**Mus musculus Small ribosomal subunit protein uS5 (Rps2) [P25444] (entries 1 to 202 of 608)**

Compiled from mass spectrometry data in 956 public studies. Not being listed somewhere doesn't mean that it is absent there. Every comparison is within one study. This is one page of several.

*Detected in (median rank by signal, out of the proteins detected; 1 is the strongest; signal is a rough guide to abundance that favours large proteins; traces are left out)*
• Paneth cells (Mus musculus with Salmonella enterica); rank 39 of 4600 (1 study)
• Paneth cells; rank 43 of 4600 (1 study)
• neural stem cells; rank 41 of 4000 (3 studies, 20 to 270)
• preCFU-E bone marrow progenitors; rank 47 of 4400 (1 study)
• activated B cells; rank 65 of 7800 (2 studies, 52 to 78)
• BV-2 cells; rank 59 of 6000 (5 studies, 56 to 120)
• BMA3.1A7 cells; rank 58 of 5500 (1 study)
• B16-F10 cells; rank 69 of 7400 (1 study)
• J774A.1 cells; rank 47 of 3200 (2 studies, 28 to 66)
• cytotoxic T cells; rank 68 of 6600 (5 studies, 61 to 170)
• T-cell blasts; rank 54 of 4100 (1 study)
• E0771 cells; rank 66 of 6000 (1 study)
• RAW264.7 cells (Mus musculus with Streptococcus suis); rank 46 of 2800 (1 study)
• gastruloids; rank 62 of 5000 (1 study)
• head; rank 67 of 5800 (1 study)
• pluripotent stem cells; rank 74 of 7000 (1 study)
• immortalized macrophages; rank 53 of 3400 (2 studies, 52 to 54)
• LSK hematopoietic stem and progenitor cells; rank 36 of 1500 (1 study)
• somites; rank 81 of 7500 (1 study)
• anterior presomitic mesoderm; rank 82 of 7500 (1 study)
• lung adenocarcinoma cells; rank 71 of 5500 (1 study)
• neocortex; rank 69 of 5100 (1 study)
• embryonic stem cells; rank 70 of 4900 (26 studies, middle half 47 to 100)
• neuroblastoma tumor; rank 91 of 8200 (2 studies, 81 to 100)
• CGR8 cells; rank 80 of 6000 (1 study)
• preMegE bone marrow progenitors; rank 68 of 4200 (1 study)
• Ba/F3 cells; rank 77 of 4900 (3 studies, 62 to 190)
• retinal progenitor cells; rank 78 of 4700 (1 study)
• GT1-7 cells; rank 70 of 3700 (1 study)
• posterior presomitic mesoderm; rank 100 of 7400 (1 study)
• MEF cells; rank 85 of 5100 (1 study)
• lens; rank 67 of 3100 (2 studies, 44 to 90)
• RAW264.7 cells; rank 86 of 4900 (5 studies, 61 to 220)
• mIMCD-3 cells; rank 88 of 5100 (2 studies, 86 to 91)
• CLU177 cells; rank 80 of 4100 (1 study)
• lineage-negative bone marrow cells; rank 80 of 4000 (1 study)
• blood progenitor cells; rank 120 of 8300 (1 study)
• CD8+ T cells; rank 100 of 6500 (15 studies, middle half 63 to 150)
• J774A.1 cells (Mus musculus with Mycobacterium smegmatis); rank 27 of 430 (1 study)
• paw skin; rank 110 of 6900 (2 studies, 92 to 130)
• natural killer cells; rank 90 of 4600 (2 studies, 49 to 130)
• spinal cord stem cell cultures; rank 94 of 4900 (1 study)
• embryo head; rank 120 of 7400 (1 study)
• reticulocytes; rank 61 of 2000 (1 study)
• T cells; rank 100 of 5100 (4 studies, 52 to 260)
• thymus; rank 120 of 7800 (3 studies, 110 to 150)
• intestinal organoids; rank 96 of 4600 (3 studies, 67 to 150)
• NIH-3T3 cells; rank 92 of 4100 (10 studies, middle half 68 to 140)
• colon (Mus musculus with Citrobacter rodentium); rank 99 of 4700 (1 study)
• small intestine; rank 100 of 5200 (3 studies, 87 to 170)
• immortalized bone marrow-derived macrophages; rank 98 of 4400 (5 studies, 70 to 350)
• KP-1 cells; rank 90 of 3600 (1 study)
• muscle satellite cells; rank 78 of 2700 (1 study)
• pancreas; rank 65 of 1800 (6 studies, 57 to 210)
• bEnd.3 cells; rank 110 of 5300 (2 studies, 95 to 130)
• distal colon; rank 120 of 6000 (1 study)
• LM3 cells; rank 120 of 5800 (1 study)
• proximal colon; rank 120 of 5900 (1 study)
• bone marrow; rank 100 of 4400 (4 studies, 77 to 160)
• neural progenitor cells; rank 75 of 2400 (3 studies, 73 to 100)
• tenocytes; rank 130 of 6200 (1 study)
• CT26 cells; rank 74 of 2100 (1 study)
• leukemia stem cells; rank 130 of 6100 (2 studies, 40 to 210)
• spinal cord macrophages; rank 150 of 8400 (1 study)
• bone marrow monocytes; rank 100 of 4100 (1 study)
• mammary tumor cells; rank 86 of 2800 (2 studies, 78 to 93)
• MPC3 cells; rank 82 of 2500 (1 study)
• embryonic fibroblasts; rank 110 of 4800 (26 studies, middle half 84 to 170)
• primary myoblasts; rank 120 of 5000 (2 studies, 82 to 150)
• Hoxb8 progenitor cells; rank 110 of 4800 (1 study)
• spermatogonia; rank 130 of 5900 (2 studies)
• kidney medullary cells; rank 110 of 4200 (1 study)
• marginal zone B cells; rank 120 of 4900 (1 study)
• lymph node T cells; rank 140 of 7000 (1 study)
• splenic marginal zone B cells; rank 120 of 4900 (1 study)
• LLC cells; rank 130 of 5500 (1 study)
• MutuDC cells; rank 140 of 6400 (1 study)
• IMG microglial cells; rank 150 of 7700 (2 studies, 110 to 200)
• C2C12 cells; rank 140 of 6100 (2 studies, 120 to 160)
• cancer-associated fibroblasts; rank 130 of 5500 (1 study)
• AML12 cells; rank 120 of 4100 (3 studies, 92 to 150)
• pancreatic islets; rank 130 of 5500 (7 studies, 86 to 300)
• Pfa1 cells; rank 120 of 4100 (1 study)
• Hepa 1-6 cells; rank 140 of 6100 (2 studies, 130 to 160)
• pancreatic cancer cells; rank 160 of 7100 (1 study)
• KPK cells; rank 120 of 3700 (1 study)
• activated T cells; rank 92 of 2300 (1 study)
• Pfa1 embryonic fibroblasts; rank 85 of 1900 (1 study)
• B16 cells; rank 150 of 5600 (1 study)
• spermatocytes; rank 170 of 7000 (1 study)
• fibroblasts; rank 160 of 6400 (2 studies, 140 to 180)
• γδT17 cells; rank 160 of 6100 (1 study)
• skin fibroblasts; rank 150 of 5400 (1 study)
• spleen B cells; rank 160 of 5900 (2 studies, 150 to 160)
• large intestine; rank 170 of 7300 (1 study)
• lymph node fibroblastic reticular cells; rank 110 of 2800 (1 study)
• hematopoietic progenitor cells; rank 170 of 6600 (1 study)
• spinal cord neural stem cells; rank 150 of 5400 (1 study)
• gastric epithelial cells; rank 140 of 4400 (1 study)
• peritoneal exudate cells; rank 150 of 4700 (1 study)
• embryonic cerebral cortex; rank 180 of 6200 (2 studies, 130 to 220)
• osteoclasts; rank 130 of 3400 (1 study)
• Hoxb8-FL cells; rank 120 of 2600 (1 study)
• tail tendon; rank 110 of 2300 (1 study)
• dorsal root ganglion; rank 210 of 7900 (3 studies, 160 to 240)
• cultured microglia; rank 200 of 7000 (1 study)
• fetal liver HSPCs; rank 150 of 3800 (1 study)
• bone marrow pro/pre-B cells; rank 150 of 4200 (1 study)
• calvarial osteoblasts; rank 170 of 4800 (1 study)
• preosteoclasts; rank 180 of 5600 (1 study)
• small cell lung cancer cells; rank 180 of 5700 (1 study)
• iKras PDAC cells; rank 170 of 5100 (1 study)
• submandibular gland; rank 150 of 3900 (1 study)
• CD4+ T cells; rank 190 of 6100 (9 studies, middle half 140 to 200)
• peritoneal macrophages; rank 200 of 6800 (1 study)
• AML cells; rank 180 of 5600 (1 study)
• bone marrow-derived dendritic cells (Mus musculus with Murine coronavirus); rank 120 of 2600 (1 study)
• stomach; rank 220 of 7700 (3 studies, 210 to 310)
• cardiac outflow tract; rank 200 of 6200 (1 study)
• blood basophils; rank 150 of 3700 (1 study)
• Th17 cells; rank 170 of 4600 (2 studies, 65 to 280)
• C2C12 myotubes; rank 160 of 3700 (4 studies, 130 to 200)
• 3T3-L1 adipocytes; rank 140 of 3000 (1 study)
• bone marrow-derived dendritic cells; rank 140 of 2900 (2 studies, 100 to 180)
• Y1 cells; rank 160 of 3400 (1 study)
• cortical projection neurons; rank 100 of 1400 (1 study)
• peritoneal mast cells; rank 180 of 4700 (1 study)
• alveolar macrophages; rank 170 of 4000 (1 study)
• EpH4 cells; rank 120 of 1800 (1 study)
• RIL-175 cells; rank 120 of 1900 (1 study)
• spleen; rank 210 of 6100 (13 studies, middle half 130 to 370)
• Neuro-2a cells; rank 200 of 5200 (4 studies, 140 to 350)
• kidney glomerulus; rank 260 of 8800 (1 study)
• granulosa cells; rank 160 of 3200 (1 study)
• lung tumor-derived cells; rank 120 of 1800 (1 study)
• intestinal juice; rank 54 of 360 (1 study)
• bone marrow inflammatory monocytes; rank 240 of 6700 (1 study)
• cardiac endothelial cells; rank 140 of 2100 (1 study)
• back skin; rank 180 of 3600 (1 study)
• primary neurons; rank 210 of 5000 (2 studies, 120 to 300)
• lens fiber cells; rank 140 of 2300 (1 study)
• hippocampal neurons; rank 260 of 7300 (2 studies, 150 to 360)
• colon epithelium (Mus musculus with Citrobacter rodentium); rank 240 of 6300 (1 study)
• jejunum; rank 200 of 4500 (4 studies, 150 to 270)
• pancreatic epithelial cells; rank 220 of 5400 (1 study)
• cortical neurons; rank 210 of 4900 (9 studies, middle half 160 to 300)
• MH22a cells; rank 240 of 6300 (1 study)
• ML-1 cells; rank 260 of 7000 (1 study)
• macrophages; rank 230 of 5500 (2 studies, 210 to 240)
• pancreatic cancer organoids; rank 220 of 5100 (1 study)
• skin; rank 160 of 2600 (4 studies, 150 to 220)
• mini-oocytes; rank 250 of 6000 (1 study)
• forepaw; rank 190 of 3500 (1 study)
• B cells; rank 260 of 6000 (3 studies, 220 to 410)
• intestinal epithelial cells; rank 280 of 7300 (1 study)
• blastocyst; rank 220 of 4200 (5 studies, 98 to 330)
• muscle stem cells; rank 260 of 5900 (2 studies, 130 to 400)
• round spermatids; rank 270 of 6100 (2 studies, 210 to 330)
• hepatoma cells; rank 320 of 8600 (1 study)
• small intestine epithelium; rank 230 of 4200 (2 studies, 180 to 270)
• naive CD8+ T cells; rank 240 of 4700 (2 studies, 87 to 400)
• ovary; rank 290 of 6900 (2 studies, 170 to 420)
• liver-recruited macrophages; rank 240 of 4600 (1 study)
• neural retina; rank 280 of 6200 (2 studies, 280 to 290)
• liver sinusoidal endothelial cells; rank 290 of 6500 (1 study)
• Hoxb8-derived macrophages; rank 260 of 5100 (2 studies, 220 to 300)
• intestinal crypts; rank 220 of 3800 (2 studies, 170 to 280)
• bone marrow neutrophils; rank 230 of 4000 (3 studies, 130 to 720)
• colon epithelial cells; rank 250 of 4700 (5 studies, 100 to 450)
• ileum; rank 150 of 1600 (3 studies, 85 to 210)
• cortical thymic epithelial cells; rank 200 of 2900 (1 study)
• splenic CD4+ T cells; rank 160 of 1700 (1 study)
• thoracic aorta; rank 340 of 7900 (1 study)
• reprogrammed hepatocytes; rank 240 of 3800 (1 study)
• splenic red pulp macrophages; rank 310 of 6400 (1 study)
• cecum; rank 250 of 4200 (1 study)
• PMJ2-R cells; rank 74 of 370 (1 study)
• pancreatic ductal adenocarcinoma xenograft (Homo sapiens with Mus musculus); rank 200 of 2800 (1 study)
• colon; rank 220 of 3300 (12 studies, middle half 160 to 300)
• ileum (Mus musculus with Schistosoma mansoni); rank 130 of 1100 (1 study)
• pericytes; rank 290 of 5000 (1 study)
• lung tumor; rank 290 of 5000 (2 studies, 150 to 420)
• C2C12 myoblasts; rank 170 of 1700 (1 study)
• mesangial cells; rank 240 of 3500 (1 study)
• suprachiasmatic nucleus; rank 160 of 1500 (1 study)
• gonadal white adipocytes; rank 360 of 7600 (1 study)
• induced regulatory T cells; rank 250 of 3800 (1 study)
• bone marrow-derived macrophages; rank 250 of 3600 (13 studies, middle half 200 to 300)
• embryo; rank 310 of 5400 (2 studies, 51 to 560)
• prostate; rank 240 of 3100 (2 studies, 230 to 240)
• Th2 cells; rank 360 of 7200 (2 studies, 210 to 510)
• microglia; rank 320 of 5600 (10 studies, middle half 260 to 600)
• adipose tissue; rank 340 of 6500 (1 study)
• alveolar type 2 cells; rank 260 of 3700 (1 study)
• oocytes and preimplantation embryos; rank 220 of 2600 (1 study)
• testis; rank 320 of 5500 (8 studies, middle half 230 to 420)
• activated splenocytes; rank 310 of 5000 (1 study)
• glomerular endothelial cells; rank 280 of 4000 (1 study)
• cortical neurons (Mus musculus with West Nile virus); rank 310 of 4800 (1 study)
• MIN6 cells; rank 330 of 5600 (2 studies, 110 to 560)
• hematopoietic stem cells; rank 170 of 1500 (3 studies, 160 to 310)
• sublingual gland; rank 280 of 3900 (1 study)